Mycolicibacterium smegmatis MSMEG_6291 D-amino-acid dehydrogenase

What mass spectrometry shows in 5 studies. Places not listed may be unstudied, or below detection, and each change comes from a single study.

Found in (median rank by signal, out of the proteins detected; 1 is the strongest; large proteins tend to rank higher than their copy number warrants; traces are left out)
- cultured cells  no. 360 of 3100 (4 studies, 170 to 660)

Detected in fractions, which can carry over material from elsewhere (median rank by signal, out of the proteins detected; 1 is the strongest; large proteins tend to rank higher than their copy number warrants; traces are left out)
- cultured cells, ribosomes  no. 260 of 3100 (1 study)

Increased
- heat shock 45 °C for 3 h vs 37 °C, wild type [Mycolicibacterium smegmatis MC2 155 cultures grown in 7H9 medium]: 2.6x (n=3)